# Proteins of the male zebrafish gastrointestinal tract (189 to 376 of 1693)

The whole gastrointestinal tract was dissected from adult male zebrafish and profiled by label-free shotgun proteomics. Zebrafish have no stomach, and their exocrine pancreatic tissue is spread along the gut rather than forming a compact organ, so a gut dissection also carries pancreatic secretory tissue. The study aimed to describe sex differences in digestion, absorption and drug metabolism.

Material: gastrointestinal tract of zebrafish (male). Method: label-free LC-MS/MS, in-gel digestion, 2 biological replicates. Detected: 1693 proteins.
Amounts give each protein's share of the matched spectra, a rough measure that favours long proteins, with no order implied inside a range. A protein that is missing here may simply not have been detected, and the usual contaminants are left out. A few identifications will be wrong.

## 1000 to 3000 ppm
• cd68 – Lysosome-associated membrane glycoprotein 1
• cth – Cystathionine gamma-lyase
• dars1 – Aspartate--tRNA ligase, cytoplasmic
• rbp4 – Plasma retinol-binding protein II

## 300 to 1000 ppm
• abcc2 – Canalicular multispecific organic anion transporter 1
• acad9 – Complex I assembly factor ACAD9, mitochondrial
• ace – Angiotensin-converting enzyme
• aco1 – Cytoplasmic aconitate hydratase
• acp7 – Acid phosphatase type 7
• acsl5 – Long-chain-fatty-acid--CoA ligase 5 isoform X1
• actn4 – Actinin, alpha 4
• adam10a – Disintegrin and metalloproteinase domain-containing protein 10
• aldh3a2b – Aldehyde dehydrogenase family 3 member A2b isoform X1
• anp32b – Acidic leucine-rich nuclear phosphoprotein 32 family member
• anxa2a – Annexin
• anxa3b – Annexin
• ap3d1 – AP-3 complex subunit delta-1
• apip – Methylthioribulose-1-phosphate dehydratase
• apoea – Apolipoprotein Ea
• apom – Apolipoprotein M
• arfgef1 – ADP-ribosylation factor guanine nucleotide-exchange factor 1 (brefeldin A-inhibited)
• arpc2 – Arp2/3 complex 34 kDa subunit
• atp1b1a – Sodium/potassium-transporting ATPase subunit beta
• atp2a2b – Calcium-transporting ATPase
• atp5f1c – ATP synthase subunit gamma
• atp5fa1 – ATP synthase subunit alpha
• bzw1a – eIF5-mimic protein 2-A
• ca4b – Carbonic anhydrase
• calr3b – Calreticulin
• cct3 – T-complex protein 1 subunit gamma
• cct5 – T-complex protein 1 subunit epsilon
• cel.2 – Carboxylic ester hydrolase
• cela1.6 – pancreatic elastase
• ckba – creatine kinase
• cnn1b – Calponin
• cnot1 – CCR4-NOT transcription complex subunit 1
• col4a1 – Collagen alpha-1(IV) chain
• col4a2 – Uncharacterized protein col4a2
• col6a2 – Collagen alpha-2(VI) chain
• copa – Coatomer subunit alpha
• cpped1 – Serine/threonine-protein phosphatase CPPED1
• crtac1a – Cartilage acidic protein 1a isoform X1
• cs – Citrate synthase, mitochondrial
• cst14a.2 – Cystatin-B
• ctnna1 – Catenin alpha-1
• ctsbb – Cathepsin B
• ctsc – Dipeptidyl peptidase 1
• ctsd – Cathepsin D
• ctsk – Cathepsin K
• ctss2.2 – Cathepsin S, ortholog 2, tandem duplicate 2 isoform X1
• cyfip1 – Cytoplasmic FMR1-interacting protein 1 homolog
• cyp2k18 – Cytochrome P450 2K18 isoform X1
• ddx39ab – RNA helicase
• desmb – Desmin b
• dhrs11b.2 – Dehydrogenase/reductase SDR family member 11
• dhrs9 – Dehydrogenase/reductase SDR family member 9
• dnase1 – Deoxyribonuclease-1 isoform X1
• dpys – Dihydropyrimidinase
• ecpas – Ecm29 proteasome adaptor and scaffold
• eef1g – Elongation factor 1-gamma
• ehd1b – EH domain-containing protein 1
• eif3a – Eukaryotic translation initiation factor 3 subunit A
• eif3ea – Eukaryotic translation initiation factor 3 subunit E-A
• eif4a1b – RNA helicase
• eno3 – Beta-enolase isoform X1
• enpp6 – Glycerophosphocholine cholinephosphodiesterase ENPP6
• eppk1 – Epiplakin isoform X1
• erap2 – Aminopeptidase
• eslec – Ladderlectin
• fbn3 – Fibrillin-2b isoform X1
• fbxo2 – F-box only protein 2
• fd46g04 – Endonuclease domain-containing 1 protein precursor
• flnca – Filamin-C isoform X1
• fth1a – Ferritin
• glg1a – Golgi apparatus protein 1
• gltp – Glycolipid transfer protein
• gpd1b – Glycerol-3-phosphate dehydrogenase
• gpd1c – Glycerol-3-phosphate dehydrogenase
• gstr – Glutathione S-transferase rho
• histh1l1 – Histone H1
• hmgb1a – High mobility group box 1a
• hnrnpul1l – Heterogeneous nuclear ribonucleoprotein U-like protein 1
• hspa5 – Endoplasmic reticulum chaperone BIP
• huwe1 – E3 ubiquitin-protein ligase HUWE1
• icn – Protein S100
• ide – Insulin-degrading enzyme
• idh1 – Isocitrate dehydrogenase
• ifi44a1 – Interferon-induced protein 44-like
• ilf2 – Interleukin enhancer-binding factor 2 homolog
• ipo7 – Importin-7
• iqgap2 – IQ motif-containing GTPase-activating protein 2
• itgb1b.1 – Integrin beta
• khdrbs1a – KH domain-containing, RNA-binding, signal transduction-associated protein 1
• kpnb1 – Importin subunit beta-1
• kpnb3 – Importin-5
• krt18 – Keratin, type I cytoskeletal 18
• kynu – Kynureninase
• lama3 – Laminin subunit alpha-3
• lamb1a – Laminin subunit beta-1
• lgals2b – Galectin
• LOC100535144 – von Willebrand factor A domain-containing protein 7 isoform X1
• LOC100537840 – E3 ubiquitin-protein ligase rnf213-alpha-like isoform X1
• LOC101886030 – Copine-8 isoform X1
• LOC137491375 – NACHT, LRR and PYD domains-containing protein 3-like isoform X1
• LOC141374966 – Histone H1-like
• LOC571912 – TatD DNase domain containing 3-like isoform X1
• manf – Mesencephalic astrocyte-derived neurotrophic factor precursor
• mao – Amine oxidase [flavin-containing]
• mat2al – S-adenosylmethionine synthase
• mdh1aa – Malate dehydrogenase
• mdh2 – Malate dehydrogenase
• mep1bb – Meprin A subunit
• mgat4c – Alpha-1,3-mannosyl-glycoprotein 4-beta-N-acetylglucosaminyltransferase C
• mhc2d4b – H-2 class II histocompatibility antigen, E-S beta chain isoform X1
• myo1b – Unconventional myosin-Ib
• myo1d – Unconventional myosin-Id
• myo7ba – Unconventional myosin-VIIb isoform X1
• ncbp1 – Nuclear cap-binding protein subunit 1 isoform X1
• neu1 – Sialidase-1
• nid1a – Nidogen-1
• nme2b.1 – Nucleoside diphosphate kinase
• npc2.2 – NPC intracellular cholesterol transporter 2
• npm1a – Nucleophosmin
• nup205 – Nuclear pore complex protein Nup205 isoform X1
• pam – Peptidyl-glycine alpha-amidating monooxygenase isoform X1
• pcxa – Pyruvate carboxylase
• pdcd6ip – Programmed cell death 6-interacting protein
• pdxka – Pyridoxal kinase
• pgghg – Protein-glucosylgalactosylhydroxylysine glucosidase
• pgk1 – Phosphoglycerate kinase
• pgm1 – Phosphoglucomutase-1
• pla2g15 – Lysosomal phospholipase A and acyltransferase precursor
• pla2g1b – Phospholipase A2
• pls3 – Plastin-3
• ppp2cab – Serine/threonine-protein phosphatase
• ppt1 – Palmitoyl-protein thioesterase 1
• prdx4 – thioredoxin-dependent peroxiredoxin
• prpf8 – Pre-mRNA-processing-splicing factor 8
• psma3 – Proteasome subunit alpha type
• psmd1 – 26S proteasome non-ATPase regulatory subunit 1
• psmd11b – 26S proteasome non-ATPase regulatory subunit 11B
• psmd12 – 26S proteasome non-ATPase regulatory subunit 12
• ptgr1.1 – Prostaglandin reductase 1
• ptprc – Receptor-type tyrosine-protein phosphatase C isoform X1
• ptprh – protein-tyrosine-phosphatase
• pygb – Alpha-1,4 glucan phosphorylase
• reep5 – Receptor expression-enhancing protein 5
• retsat.1 – All-trans-retinol 13,14-reductase
• rpl10a – Large ribosomal subunit protein uL1
• rplp2b – Large ribosomal subunit protein P2
• rps16 – Small ribosomal subunit protein uS9
• rps4x – Small ribosomal subunit protein eS4
• rpz2 – Rapunzel 2
• serpinb1l1 – Leukocyte elastase inhibitor
• sftpbb – Surfactant protein Bb
• shmt2 – glycine hydroxymethyltransferase
• si:ch211-14a17.10 – Uncharacterized protein si:ch211-14a17.10 isoform X1
• si:ch211-71m22.1 – Phospholipid scramblase
• si:dkey-11o1.3 – Cell adhesion molecule CEACAM6-like isoform X1
• si:dkey-250d21.1 – Uncharacterized protein si:dkey-250d21.1
• si:dkey-256h2.1 – Si:dkey-256h2.1
• si:dkey-65b12.6 – IgGFc-binding protein
• slc27a4 – Arachidonate--CoA ligase
• slc5a1 – Sodium/glucose cotransporter 1
• smpdl3a – Acid sphingomyelinase-like phosphodiesterase
• snd1 – Staphylococcal nuclease domain-containing protein 1
• sptan1 – Spectrin alpha chain, non-erythrocytic 1
• sptbn1 – Spectrin beta chain
• syncrip – Heterogeneous nuclear ribonucleoprotein Q
• tagln – Transgelin
• thop1 – Thimet oligopeptidase isoform X1
• tmem256 – Transmembrane protein 256
• tnpo2b – Transportin-2
• tpi1b – Triosephosphate isomerase B
• tpm2 – Tropomyosin 2 (beta)
• ttn.2 – Titin isoform X1
• uba1 – E1 ubiquitin-activating enzyme
• ubr4 – E3 ubiquitin-protein ligase UBR4 isoform X1
• ugt1a1 – UDP-glucuronosyltransferase
• ugt2a1 – glucuronosyltransferase
• usp9 – ubiquitinyl hydrolase 1
• wu:fj29h11 – Wu:fj29h11
• xpo1a – Exportin-1
• zgc:101744 – Receptor expression-enhancing protein
• zgc:153968 – Uncharacterized protein isoform X1
• zgc:158580 – Uncharacterized protein LOC641325 precursor
• zgc:63569 – Choline transporter-like protein 2 isoform X1
• zgc:92161 – Uncharacterized protein LOC447817